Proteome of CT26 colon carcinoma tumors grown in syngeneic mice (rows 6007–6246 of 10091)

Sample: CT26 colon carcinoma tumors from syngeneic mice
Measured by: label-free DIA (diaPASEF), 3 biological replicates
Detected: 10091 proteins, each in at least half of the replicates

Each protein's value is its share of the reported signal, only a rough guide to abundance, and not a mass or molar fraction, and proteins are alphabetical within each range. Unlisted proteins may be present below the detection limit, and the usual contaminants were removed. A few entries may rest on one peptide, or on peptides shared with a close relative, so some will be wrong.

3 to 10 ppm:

| Symbol | Protein id | Name |
| --- | --- | --- |
| A1bg | Q19LI2 | Alpha-1B-glycoprotein |
| Aar2 | Q9D2V5 | Protein AAR2 homolog |
| Abca3 | Q8R420 | Phospholipid-transporting ATPase ABCA3 |
| Ablim3 | Q69ZX8 | Actin-binding LIM protein 3 |
| Acvr1 | P37172 | Activin receptor type-1 |
| Adgrf5 | G5E8Q8 | Adhesion G protein-coupled receptor F5 |
| Aebp1 | Q640N1 | Adipocyte enhancer-binding protein 1 |
| Aftph | Q80WT5 | Aftiphilin |
| Ahsa2 | Q8N9S3 | Activator of 90 kDa heat shock protein ATPase homolog 2 |
| Aktip | Q64362 | AKT-interacting protein |
| Aldh1a1 | P24549 | Aldehyde dehydrogenase 1A1 |
| Aldh1b1 | Q9CZS1 | Aldehyde dehydrogenase X, mitochondrial |
| Aldh1l1 | Q8R0Y6 | Cytosolic 10-formyltetrahydrofolate dehydrogenase |
| Alox12 | P39655 | Polyunsaturated fatty acid lipoxygenase ALOX12 |
| Anapc10 | Q8K2H6 | Anaphase-promoting complex subunit 10 |
| Anapc16 | Q9CPV2 | Anaphase-promoting complex subunit 16 |
| Ankrd40 | Q5SUE8 | Ankyrin repeat domain-containing protein 40 |
| Ap4m1 | Q9JKC7 | AP-4 complex subunit mu-1 |
| Apob | E9Q414 | Apolipoprotein B-100 |
| Apoc2 | Q05020 | Apolipoprotein C-II |
| Arfrp1 | Q8BXL7 | ADP-ribosylation factor-related protein 1 |
| Arhgef40 | Q3UPH7 | Rho guanine nucleotide exchange factor 40 |
| Arid4a | F8VPQ2 | AT-rich interactive domain-containing protein 4A |
| Asb3 | Q9WV72 | Ankyrin repeat and SOCS box protein 3 |
| Atg9a | Q68FE2 | Autophagy-related protein 9A |
| Atp23 | Q9CWQ3 | Mitochondrial inner membrane protease ATP23 homolog |
| Atp5mc2 | P56383 | ATP synthase F(0) complex subunit C2, mitochondrial |
| Atp6v1e2 | Q9D593 | V-type proton ATPase subunit E 2 |
| Baiap2l1 | Q9DBJ3 | BAR/IMD domain-containing adapter protein 2-like 1 |
| Bmpr2 | O35607 | Bone morphogenetic protein receptor type-2 |
| Cacul1 | Q8R0X2 | CDK2-associated and cullin domain-containing protein 1 |
| Capn15 | Q9JLG8 | Calpain-15 |
| Casp2 | P29594 | Caspase-2 |
| Cbr3 | Q8K354 | Carbonyl reductase [NADPH] 3 |
| Cbx8 | Q9QXV1 | Chromobox protein homolog 8 |
| Cd300ld3 | Q6SJQ5 | CMRF35-like molecule 3 |
| Cdc27 | A2A6Q5 | Cell division cycle protein 27 homolog |
| Cdk13 | Q69ZA1 | Cyclin-dependent kinase 13 |
| Cebpzos | Q8BTE5 | Protein CEBPZOS |
| Cep85 | Q8BMK0 | Centrosomal protein of 85 kDa |
| Chchd1 | Q9CQA6 | Small ribosomal subunit protein mS37 |
| Chic2 | Q9D9G3 | Cysteine-rich hydrophobic domain-containing protein 2 |
| Ckmt2 | Q6P8J7 | Creatine kinase S-type, mitochondrial |
| Clasrp | Q8CFC7 | CLK4-associating serine/arginine rich protein |
| Clec10a | P49300 | C-type lectin domain family 10 member A |
| Clec5a | Q9R007 | C-type lectin domain family 5 member A |
| Cnnm2 | Q3TWN3 | Metal transporter CNNM2 |
| Cox18 | Q8VC74 | Cytochrome c oxidase assembly protein COX18, mitochondrial |
| Cplx2 | P84086 | Complexin-2 |
| Ctsh | P49935 | Pro-cathepsin H |
| Dalrd3 | Q6PJN8 | DALR anticodon-binding domain-containing protein 3 |
| Decr2 | Q9WV68 | Peroxisomal 2,4-dienoyl-CoA reductase [(3E)-enoyl-CoA-producing] |
| Dgcr8 | Q9EQM6 | Microprocessor complex subunit DGCR8 |
| Dipk1a | Q9D6I7 | Divergent protein kinase domain 1A |
| Dnajc15 | Q78YY6 | DnaJ homolog subfamily C member 15 |
| Dnlz | Q9D113 | DNL-type zinc finger protein |
| Dnttip2 | Q8R2M2 | Deoxynucleotidyltransferase terminal-interacting protein 2 |
| Dusp12 | Q9D0T2 | Dual specificity protein phosphatase 12 |
| Dusp4 | Q8BFV3 | Dual specificity protein phosphatase 4 |
| Ebag9 | Q9D0V7 | Receptor-binding cancer antigen expressed on SiSo cells |
| Ell | O08856 | RNA polymerase II elongation factor ELL |
| Elovl5 | Q8BHI7 | Very long chain fatty acid elongase 5 |
| Ern1 | Q9EQY0 | Serine/threonine-protein kinase/endoribonuclease IRE1 |
| Etv4 | P28322 | ETS translocation variant 4 |
| Evi2b | Q8VD58 | Protein EVI2B |
| F8a1 | Q00558 | 40-kDa huntingtin-associated protein |
| Fbxo30 | Q8BJL1 | F-box only protein 30 |
| Fbxo45 | Q8K3B1 | F-box/SPRY domain-containing protein 1 |
| Ferry3 | Q91YN0 | FERRY endosomal RAB5 effector complex subunit 3 |
| Fes | P16879 | Tyrosine-protein kinase Fes/Fps |
| Fyco1 | Q8VDC1 | FYVE and coiled-coil domain-containing protein 1 |
| Gabpb1 | Q00420 | GA-binding protein subunit beta-1 |
| Gba2 | Q69ZF3 | Non-lysosomal glucosylceramidase |
| Gdpd1 | Q9CRY7 | Lysophospholipase D GDPD1 |
| Gga3 | Q8BMI3 | ADP-ribosylation factor-binding protein GGA3 |
| Ggct | Q9D7X8 | Gamma-glutamylcyclotransferase |
| Ggta1 | P23336 | N-acetyllactosaminide alpha-1,3-galactosyltransferase |
| Gon7 | P0C8B4 | EKC/KEOPS complex subunit GON7 |
| Gorab | Q8BRM2 | RAB6-interacting golgin |
| Gtf2h3 | Q8VD76 | General transcription factor IIH subunit 3 |
| Hacl1 | Q9QXE0 | 2-hydroxyacyl-CoA lyase 1 |
| Herc2 | Q4U2R1 | E3 ubiquitin-protein ligase HERC2 |
| Hexim2 | Q3TVI4 | Protein HEXIM2 |
| Hmcn1 | D3YXG0 | Hemicentin-1 |
| Hpdl | Q8K248 | 4-hydroxyphenylpyruvate dioxygenase-like protein |
| Hps5 | P59438 | BLOC-2 complex member HPS5 |
| Ift25 | Q9D6H2 | Intraflagellar transport protein 25 homolog |
| Incenp | Q9WU62 | Inner centromere protein |
| Ino80 | Q6ZPV2 | Chromatin-remodeling ATPase INO80 |
| Iqcb1 | Q8BP00 | IQ calmodulin-binding motif-containing protein 1 |
| Isg20 | Q9JL16 | Interferon-stimulated gene 20 kDa protein |
| Ivns1abp | Q920Q8 | Influenza virus NS1A-binding protein homolog |
| Kat14 | Q8CID0 | Cysteine-rich protein 2-binding protein |
| Kat2a | Q9JHD2 | Histone acetyltransferase KAT2A |
| Kat5 | Q8CHK4 | Histone acetyltransferase KAT5 |
| Kctd5 | Q8VC57 | BTB/POZ domain-containing protein KCTD5 |
| Kdm1b | Q8CIG3 | Lysine-specific histone demethylase 1B |
| Kif18a | Q91WD7 | Kinesin-like protein KIF18A |
| Kif1b | Q60575 | Kinesin-like protein KIF1B |
| Klf13 | Q9JJZ6 | Krueppel-like factor 13 |
| Klf4 | Q60793 | Krueppel-like factor 4 |
| Kptn | Q8VCX6 | KICSTOR complex protein kaptin |
| Lbp | Q61805 | Lipopolysaccharide-binding protein |
| Lin9 | Q8C735 | Protein lin-9 homolog |
| Lipt1 | Q8VCM4 | Lipoyl amidotransferase LIPT1, mitochondrial |
| Loxl4 | Q924C6 | Lysyl oxidase homolog 4 |
| Lrrc25 | Q8K1T1 | Leucine-rich repeat-containing protein 25 |
| Maco1 | Q7TQE6 | Macoilin |
| Manba | Q8K2I4 | Beta-mannosidase |
| Map2k7 | Q8CE90 | Dual specificity mitogen-activated protein kinase kinase 7 |
| Map3k6 | Q9WTR2 | Mitogen-activated protein kinase kinase kinase 6 |
| Mapk7 | Q9WVS8 | Mitogen-activated protein kinase 7 |
| Mapre3 | Q6PER3 | Microtubule-associated protein RP/EB family member 3 |
| Mark2 | Q05512 | Serine/threonine-protein kinase MARK2 |
| Max | P28574 | Protein max |
| Mbd1 | Q9Z2E2 | Methyl-CpG-binding domain protein 1 |
| Mbtps2 | Q8CHX6 | Membrane-bound transcription factor site-2 protease |
| Mdm2 | P23804 | E3 ubiquitin-protein ligase Mdm2 |
| Med7 | Q9CZB6 | Mediator of RNA polymerase II transcription subunit 7 |
| Med9 | Q8VCS6 | Mediator of RNA polymerase II transcription subunit 9 |
| Mettl5 | Q8K1A0 | rRNA N(6)-adenosine-methyltransferase METTL5 |
| Mkrn2 | Q9ERV1 | E3 ubiquitin-protein ligase makorin-2 |
| Mmp8 | O70138 | Neutrophil collagenase |
| Morc2a | Q69ZX6 | ATPase MORC2A |
| Mphosph8 | Q3TYA6 | M-phase phosphoprotein 8 |
| Mtmr10 | Q7TPM9 | Myotubularin-related protein 10 |
| Mul1 | Q8VCM5 | Mitochondrial ubiquitin ligase activator of NFKB 1 |
| Mvb12a | Q78HU3 | Multivesicular body subunit 12A |
| Myl9 | Q9CQ19 | Myosin regulatory light polypeptide 9 |
| Nbeal2 | Q6ZQA0 | Neurobeachin-like protein 2 |
| Ncam1 | P13595 | Neural cell adhesion molecule 1 |
| Ndc80 | Q9D0F1 | Kinetochore protein NDC80 homolog |
| Nfatc1 | O88942 | Nuclear factor of activated T-cells, cytoplasmic 1 |
| Nfx1 | B1AY10 | Transcriptional repressor NF-X1 |
| Nos3 | P70313 | Nitric oxide synthase 3 |
| Nup42 | Q8CIC2 | Nucleoporin NUP42 |
| Nusap1 | Q9ERH4 | Nucleolar and spindle-associated protein 1 |
| Optn | Q8K3K8 | Optineurin |
| Orc2 | Q60862 | Origin recognition complex subunit 2 |
| Ormdl3 | Q9CPZ6 | ORM1-like protein 3 |
| P01644 | P01644 | Ig kappa chain V-V region HP R16.7 |
| P18527 | P18527 | Ig heavy chain V region 914 |
| Pam | P97467 | Peptidyl-glycine alpha-amidating monooxygenase |
| Paox | Q8C0L6 | Peroxisomal N(1)-acetyl-spermine/spermidine oxidase |
| Pcbp4 | P57724 | Poly(rC)-binding protein 4 |
| Pex1 | Q5BL07 | Peroxisomal ATPase PEX1 |
| Pgghg | Q8BP56 | Protein-glucosylgalactosylhydroxylysine glucosidase |
| Pgm2l1 | Q8CAA7 | Glucose 1,6-bisphosphate synthase |
| Pgpep1 | Q9ESW8 | Pyroglutamyl-peptidase 1 |
| Pip4k2b | Q80XI4 | Phosphatidylinositol 5-phosphate 4-kinase type-2 beta |
| Plekhh3 | Q8VCE9 | Pleckstrin homology domain-containing family H member 3 |
| Plxna3 | P70208 | Plexin-A3 |
| Polr3b | P59470 | DNA-directed RNA polymerase III subunit RPC2 |
| Ppcdc | Q8BZB2 | Phosphopantothenoylcysteine decarboxylase |
| Ppp1r14b | Q62084 | Protein phosphatase 1 regulatory subunit 14B |
| Prf1 | P10820 | Perforin-1 |
| Prpf18 | Q8BM39 | Pre-mRNA-splicing factor 18 |
| Ptk2b | Q9QVP9 | Protein-tyrosine kinase 2-beta |
| Ptprcap | Q64697 | Protein tyrosine phosphatase receptor type C-associated protein |
| Pygl | Q9ET01 | Glycogen phosphorylase, liver form |
| Pyhin1 | Q8BV49 | Pyrin and HIN domain-containing protein 1 |
| Q9D937 | Q9D937 | Uncharacterized protein C11orf98 homolog |
| Rab3il1 | Q8VDV3 | Guanine nucleotide exchange factor for Rab-3A |
| Rabgef1 | Q9JM13 | Rab5 GDP/GTP exchange factor |
| Rarres2 | Q9DD06 | Retinoic acid receptor responder protein 2 |
| Rbpms2 | Q8VC52 | RNA-binding protein with multiple splicing 2 |
| Rcbtb2 | Q99LJ7 | RCC1 and BTB domain-containing protein 2 |
| Rgmb | Q7TQ33 | Repulsive guidance molecule B |
| Rhbdd2 | Q8VEK2 | Rhomboid domain-containing protein 2 |
| Rilpl1 | Q9JJC6 | RILP-like protein 1 |
| Rnf13 | O54965 | E3 ubiquitin-protein ligase RNF13 |
| Rnf214 | Q8BFU3 | RING finger protein 214 |
| Rsad2 | Q8CBB9 | S-adenosylmethionine-dependent nucleotide dehydratase RSAD2 |
| Rxrb | P28704 | Retinoic acid receptor RXR-beta |
| S100a16 | Q9D708 | Protein S100-A16 |
| Sco1 | Q5SUC9 | Protein SCO1 homolog, mitochondrial |
| Sdhaf1 | Q3U276 | Succinate dehydrogenase assembly factor 1, mitochondrial |
| Sdsl | Q8R238 | Serine dehydratase-like |
| Sema3a | O08665 | Semaphorin-3A |
| Senp7 | Q8BUH8 | Sentrin-specific protease 7 |
| Sfn | O70456 | 14-3-3 protein sigma |
| Sgce | O70258 | Epsilon-sarcoglycan |
| Sh3bp4 | Q921I6 | SH3 domain-binding protein 4 |
| Sharpin | Q91WA6 | Sharpin |
| Sike1 | Q9CPR7 | Suppressor of IKBKE 1 |
| Sipa1l3 | G3X9J0 | Signal-induced proliferation-associated 1-like protein 3 |
| Sirt4 | Q8R216 | NAD-dependent protein lipoamidase sirtuin-4, mitochondrial |
| Ska2 | Q9CR46 | SKA complex subunit 2 |
| Slc12a6 | Q924N4 | Solute carrier family 12 member 6 |
| Slc29a2 | Q61672 | Equilibrative nucleoside transporter 2 |
| Slc43a3 | A2AVZ9 | Equilibrative nucleobase transporter 1 |
| Slc9a1 | Q61165 | Sodium/hydrogen exchanger 1 |
| Slu7 | Q8BHJ9 | Pre-mRNA-splicing factor SLU7 |
| Smap1 | Q91VZ6 | Stromal membrane-associated protein 1 |
| Smg6 | P61406 | Telomerase-binding protein EST1A |
| Snta1 | Q61234 | Alpha-1-syntrophin |
| Spc25 | Q3UA16 | Kinetochore protein Spc25 |
| Sra1 | Q80VJ2 | Steroid receptor RNA activator 1 |
| Stab2 | Q8R4U0 | Stabilin-2 |
| Stambpl1 | Q76N33 | AMSH-like protease |
| Stk25 | Q9Z2W1 | Serine/threonine-protein kinase 25 |
| Suco | Q8C341 | SUN domain-containing ossification factor |
| Tbl1xr1 | Q8BHJ5 | F-box-like/WD repeat-containing protein TBL1XR1 |
| Tcf21 | O35437 | Transcription factor 21 |
| Tdp1 | Q8BJ37 | Tyrosyl-DNA phosphodiesterase 1 |
| Tgfbr2 | Q62312 | TGF-beta receptor type-2 |
| Thsd1 | Q9JM61 | Thrombospondin type-1 domain-containing protein 1 |
| Tlk1 | Q8C0V0 | Serine/threonine-protein kinase tousled-like 1 |
| Tlr9 | Q9EQU3 | Toll-like receptor 9 |
| Tmem104 | Q3TB48 | Transmembrane protein 104 |
| Tmem107 | Q9CPV0 | Transmembrane protein 107 |
| Tmem256 | Q5F285 | Transmembrane protein 256 |
| Tmem59 | Q9QY73 | Transmembrane protein 59 |
| Tmem86a | Q9D8N3 | Lysoplasmalogenase TMEM86A |
| Traf1 | P39428 | TNF receptor-associated factor 1 |
| Traf7 | Q922B6 | E3 ubiquitin-protein ligase TRAF7 |
| Trmt10a | Q8C1Z8 | tRNA methyltransferase 10 homolog A |
| Tsc2 | Q61037 | Tuberin |
| Tsen2 | Q6P7W5 | tRNA-splicing endonuclease subunit Sen2 |
| Tspan8 | Q8R3G9 | Tetraspanin-8 |
| Ttc17 | E9PVB5 | Tetratricopeptide repeat protein 17 |
| Ttc33 | Q9D6K7 | Tetratricopeptide repeat protein 33 |
| Ttl | P38585 | Tubulin--tyrosine ligase |
| Txndc11 | Q8K2W3 | Thioredoxin domain-containing protein 11 |
| Tyk2 | Q9R117 | Non-receptor tyrosine-protein kinase TYK2 |
| Ubap2 | Q91VX2 | Ubiquitin-associated protein 2 |
| Uimc1 | Q5U5Q9 | BRCA1-A complex subunit RAP80 |
| Uqcc4 | Q6RUT7 | Ubiquinol-cytochrome c reductase complex assembly factor 4 |
| Vamp2 | P63044 | Vesicle-associated membrane protein 2 |
| Vps8 | Q0P5W1 | Vacuolar protein sorting-associated protein 8 homolog |
| Vrk3 | Q8K3G5 | Serine/threonine-protein kinase VRK3 |
| Wdr59 | Q8C0M0 | GATOR2 complex protein WDR59 |
| Yju2 | Q9D6J3 | Splicing factor YJU2 |
| Zcchc2 | Q69ZB8 | Zinc finger CCHC domain-containing protein 2 |
| Zdhhc3 | Q8R173 | Palmitoyltransferase ZDHHC3 |
| Zfp91 | Q62511 | E3 ubiquitin-protein ligase ZFP91 |
| Znf239 | P24399 | Zinc finger protein 239 |
| Znf346 | Q9R0B7 | Zinc finger protein 346 |
| Znf593 | Q9DB42 | Zinc finger protein 593 |
| Zyg11b | Q3UFS0 | Protein zyg-11 homolog B |